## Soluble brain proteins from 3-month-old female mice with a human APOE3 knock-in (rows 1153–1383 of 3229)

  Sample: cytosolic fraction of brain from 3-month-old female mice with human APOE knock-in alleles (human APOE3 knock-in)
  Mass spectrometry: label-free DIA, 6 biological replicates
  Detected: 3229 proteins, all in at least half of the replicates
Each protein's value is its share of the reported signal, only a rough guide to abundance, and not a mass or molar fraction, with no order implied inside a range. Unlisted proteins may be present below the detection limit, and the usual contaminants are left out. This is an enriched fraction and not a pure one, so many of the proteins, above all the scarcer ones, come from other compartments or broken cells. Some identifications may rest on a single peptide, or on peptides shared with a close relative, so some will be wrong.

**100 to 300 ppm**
gene	accession	known location
Abce1	P61222	cytoplasm and mitochondrion
Abi1	Q8CBW3	cytoplasm and nucleus
Aimp2	Q8R010	cytoplasm and cytosol
Aldh1b1	Q9CZS1	mitochondrion
Ankrd63	A2ARS0	
Ap3s1	Q9DCR2	Golgi and cytoplasmic vesicle membrane
Apeh	Q8R146	cytoplasm
Armt1	A6H630	
Atp5po	Q9DB20	mitochondrion
Braf	P28028	nucleus and cytoplasm
Camk2g	Q923T9	sarcoplasmic reticulum membrane
Capn2	O08529	cytoplasm and cell membrane
Ccar2	Q8VDP4	nucleus and cytoplasm
Celf2	Q9Z0H4	nucleus and cytoplasm
Ciapin1	Q8WTY4	cytoplasm and nucleus
Clvs1	Q9D4C9	Golgi and early endosome membrane
Cox4i1	P19783	mitochondrion
Csnk2a2	O54833	nucleus and cytoplasm
Cul2	Q9D4H8	nucleus
Dbnl	Q62418	cytoplasm and cytoskeleton
Ddc	O88533	
Dip2b	Q3UH60	cell projection and dendrite
Dnaja2	Q9QYJ0	membrane
Dynll2	Q9D0M5	cytoplasm and cytoskeleton
Ecpas	Q6PDI5	endoplasmic reticulum and endosome
Eif2s2	Q99L45	cytoplasm and cytosol
Elavl4	Q61701	cytoplasm and perikaryon
Eml2	Q7TNG5	cytoplasm and cytoskeleton
Epn2	Q8CHU3	cytoplasm
Fkbp3	Q62446	nucleus
Fntb	Q8K2I1	
Galk1	Q9R0N0	
Gatd1	Q8BFQ8	secreted and early endosome
Gdpgp1	Q3TLS3	cytoplasm
Gfus	P23591	
Ggct	Q9D7X8	
Gnaz	O70443	membrane
Hnrnpul2	Q00PI9	nucleus
Htt	P42859	cytoplasm and nucleus
Iars2	Q8BIJ6	mitochondrion
Igsf8	Q8R366	cell membrane
Inpp4a	Q9EPW0	early endosome membrane and recycling endosome membrane
Kif5b	Q61768	cytoplasm and cytoskeleton
Lrrc47	Q505F5	
Mettl26	Q9DCS2	
Naxd	Q9CZ42	mitochondrion
Nckipsd	Q9ESJ4	nucleus
Ncoa7	Q6DFV7	nucleus
Nudt5	Q9JKX6	nucleus
Pcna	P17918	nucleus
Pdcd6	P12815	endoplasmic reticulum and cytoplasmic vesicle
Pgam2	O70250	
Ppp2r5b	Q6PD28	cytoplasm
Prkar2a	P12367	cytoplasm and cell membrane
Prkce	P16054	cytoplasm and cytoskeleton
Prrt2	E9PUL5	cell membrane and presynaptic cell membrane
Psmb7	P70195	cytoplasm and nucleus
Rab18	P35293	endoplasmic reticulum and Golgi
Rbbp9	O88851	
RO60	O08848	cytoplasm
Rpl5	P47962	cytoplasm and nucleus
Scamp1	Q8K021	Golgi and recycling endosome membrane
Sec23a	Q01405	cytoplasmic vesicle and copii-coated vesicle membrane
Septin9	Q80UG5	cytoplasm and cytoskeleton
Sgtb	Q8VD33	
Sik3	Q6P4S6	cytoplasm
Slc30a3	P97441	cytoplasmic vesicle and secretory vesicle
Slc35f6	Q8VE96	mitochondrion and lysosome
Ssb	P32067	nucleus
Tcea1	P10711	nucleus
Tiprl	Q8BH58	cytoplasm
Tkfc	Q8VC30	
Tmx4	Q8C0L0	nucleus and endoplasmic reticulum
Tom1	O88746	cytoplasm and endosome membrane
Tpp1	O89023	lysosome and melanosome
Ttyh1	Q9D3A9	cell membrane
Uba3	Q8C878	
Uba5	Q8VE47	cytoplasm and nucleus
Uba6	Q8C7R4	
Wdr54	Q9R0D8	vesicle and cytoplasm
Xpo1	Q6P5F9	cytoplasm and nucleus

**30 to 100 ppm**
gene	protein id	known location
Acaca	Q5SWU9	cytoplasm and cytosol
Acp6	Q8BP40	mitochondrion
Acsl3	Q9CZW4	mitochondrion and peroxisome
Acss1	Q99NB1	mitochondrion
Actn4	P57780	nucleus and cytoplasm
Akr1b8	P45377	cytoplasm
Ankfy1	Q810B6	cytoplasm and endosome membrane
Anp32b	Q9EST5	nucleus
Anxa6	P14824	cytoplasm and melanosome
Aprt	P08030	cytoplasm
Arfgap1	Q9EPJ9	cytoplasm and Golgi
As3mt	Q91WU5	cytoplasm and cytosol
Asap1	Q9QWY8	cytoplasm and membrane
Atp8a1	P70704	cytoplasmic vesicle and secretory vesicle
Atpaf1	Q811I0	mitochondrion
Atxn10	P28658	cytoplasm and perinuclear region
Avl9	Q80U56	recycling endosome and membrane
Blvrb	Q923D2	cytoplasm
Bsn	O88737	cytoplasm and presynaptic active zone
Bzw1	Q9CQC6	
C1qb	P14106	secreted and cell surface
Cadm3	Q99N28	cell membrane and cell junction
Calu	O35887	endoplasmic reticulum and Golgi
Camk1	Q91YS8	cytoplasm and nucleus
Camk2d	Q6PHZ2	cell membrane and sarcolemma
Capza1	P47753	cytoplasm and cytoskeleton
Cdc42bpb	Q7TT50	cytoplasm and cell membrane
Cdv3	Q4VAA2	cytoplasm
Clic1	Q9Z1Q5	nucleus and cytoplasm
Cnpy2	Q9QXT0	endoplasmic reticulum
Comt	O88587	cytoplasm and cell membrane
Cpne1	Q8C166	nucleus and cytoplasm
Cryl1	Q99KP3	cytoplasm
Cul1	Q9WTX6	
Cyfip1	Q7TMB8	cytoplasm and perinuclear region
Cygb	Q9CX80	cytoplasm and nucleus
Czib	Q8BHG2	
Dclk2	Q6PGN3	cytoplasm and cytoskeleton
Ddx3x	Q62167	cell membrane and nucleus
Eea1	Q8BL66	cytoplasm and early endosome membrane
Eif3d	O70194	cytoplasm
Eif3i	Q9QZD9	cytoplasm
Eif3l	Q8QZY1	cytoplasm
Eif4g1	Q6NZJ6	cytoplasm and nucleus
Elavl1	P70372	cytoplasm and nucleus
Elavl2	Q60899	
Eml4	Q3UMY5	cytoplasm and cytoskeleton
Ensa	P60840	cytoplasm
Ephx2	P34914	cytoplasm and peroxisome
Farp1	F8VPU2	cell membrane and synapse
Fbxo22	Q78JE5	cytoplasm and myofibril
Fgf1	P61148	secreted and cytoplasm
Fhl1	P97447	cytoplasm and nucleus
Fn3krp	Q8K274	
Fsd1	Q7TPM6	cytoplasm and cytoskeleton
Gabarapl2	P60521	cytoplasmic vesicle and autophagosome
Gapvd1	Q6PAR5	membrane and endosome
Git1	Q68FF6	cytoplasm and presynapse
Gltp	Q9JL62	cytoplasm
Gprin1	Q3UNH4	cell membrane and cell projection
Gpx4	O70325	mitochondrion and cytoplasm
Gspt1	Q8R050	
Hacd3	Q8K2C9	endoplasmic reticulum
Hadhb	Q99JY0	mitochondrion and endoplasmic reticulum
Hapln2	Q9ESM3	secreted and extracellular space
Hapln4	Q80WM4	secreted and extracellular space
Hepacam	Q640R3	cytoplasm and cell membrane
Hint2	Q9D0S9	mitochondrion
Hmgcl	P38060	mitochondrion and peroxisome
Idi1	P58044	peroxisome
Ilf2	Q9CXY6	nucleus and nucleolus
Impact	O55091	cytoplasm
Irgq	Q8VIM9	lysosome and cytoplasmic vesicle
Itpr1	P11881	endoplasmic reticulum and cytoplasmic vesicle
Jpt1	P97825	nucleus and cytoplasm
Krt8	P11679	cytoplasm and nucleus
Lars1	Q8BMJ2	cytoplasm
Lcp1	Q61233	cytoplasm and cytoskeleton
Llgl1	Q80Y17	early endosome membrane and Golgi
Lnpep	Q8C129	cell membrane and endomembrane system
M6pr	P24668	lysosome
Map1s	Q8C052	nucleus and cytoplasm
Map7d1	A2AJI0	cytoplasm and cytoskeleton
Me3	Q8BMF3	mitochondrion
Mpst	Q99J99	cytoplasm and mitochondrion
Myef2	Q8C854	nucleus
Myg1	Q9JK81	nucleus and nucleoplasm
Nadk2	Q8C5H8	mitochondrion
Nceh1	Q8BLF1	cell membrane and microsome
Ndufa4	Q62425	mitochondrion
Ndufs1	Q91VD9	mitochondrion
Negr1	Q80Z24	cell membrane
Nfu1	Q9QZ23	mitochondrion and cytoplasm
Nit2	Q9JHW2	cytoplasm
Nqo1	Q64669	cytoplasm and cytosol
Nt5dc3	Q3UHB1	
Osbpl2	Q8BX94	cytoplasm and cytosol
Pa2g4	P50580	cytoplasm and nucleus
Pacsin2	Q9WVE8	cytoplasm and cytoskeleton
Pak2	Q8CIN4	cytoplasm and nucleus
Pcnp	Q6P8I4	nucleus
Pdcd5	P56812	
Pde5a	Q8CG03	
Pepd	Q11136	
Pfdn2	O70591	nucleus and cytoplasm
Phactr1	Q2M3X8	cytoplasm and synapse
Pick1	Q62083	cytoplasm and perinuclear region
Pkia	P63248	
Plaa	P27612	nucleus and cytoplasm
Ppm1h	Q3UYC0	nucleus and cytoplasm
Pprc1	Q6NZN1	nucleus
Ppt1	O88531	lysosome and secreted
Pts	Q9R1Z7	
Pygl	Q9ET01	cytoplasm and cytosol
Qars1	Q8BML9	cytoplasm and cytosol
QNG1	G3X8U3	
Rab3d	P35276	cell membrane
Rab3gap2	Q8BMG7	cytoplasm and endoplasmic reticulum
Rabl6	Q5U3K5	nucleus and cytoplasm
Rap2a	Q80ZJ1	midbody and cell projection
Rbbp7	Q60973	nucleus
Rnmt	Q9D0L8	nucleus
Rpn1	Q91YQ5	endoplasmic reticulum
Rps17	P63276	cytoplasm and nucleus
Rraga	Q80X95	cytoplasm and nucleus
Sacm1l	Q9EP69	endoplasmic reticulum and Golgi
Sh3bgrl	Q9JJU8	cytoplasm and cytosol
Slc17a6	Q8BLE7	cytoplasmic vesicle and secretory vesicle
Snrpd3	P62320	cytoplasm and cytosol
Sparcl1	P70663	secreted and extracellular space
Stam	P70297	cytoplasm and early endosome membrane
Stk32c	Q8QZV4	
Strn	O55106	cytoplasm and membrane
Strn3	Q9ERG2	cytoplasm and membrane
Tbc1d24	Q3UUG6	cell membrane and cytoplasm
Tecpr1	Q80VP0	cytoplasmic vesicle and autophagosome membrane
Tecr	Q9CY27	endoplasmic reticulum
Thumpd1	Q99J36	
Tigar	Q8BZA9	cytoplasm and nucleus
Tmem33	Q9CR67	endoplasmic reticulum and melanosome
Tmx2	Q9D710	endoplasmic reticulum and mitochondrion
Tprg1l	Q9DBS2	cytoplasmic vesicle and secretory vesicle
Ttll12	Q3UDE2	cytoplasm and midbody
Ubr4	A2AN08	cytoplasm and cytoskeleton
Ubxn6	Q99PL6	cytoplasm and cytosol
Uqcrfs1	Q9CR68	mitochondrion
Usp4	P35123	cytoplasm and nucleus
Wasf1	Q8R5H6	cytoplasm and cytoskeleton
Wasf3	Q8VHI6	cytoplasm and cytoskeleton
Zc2hc1a	Q8BJH1	